BET1L BET1-like protein, Sus scrofa

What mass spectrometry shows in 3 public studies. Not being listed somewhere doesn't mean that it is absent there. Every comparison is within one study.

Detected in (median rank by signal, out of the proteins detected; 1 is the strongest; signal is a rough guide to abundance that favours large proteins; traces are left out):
- pituitary gland — #3000 of 6400 (1 study)
- anterior pituitary cells — #3000 of 6400 (1 study)
- granulosa cells — #2900 of 4300 (1 study)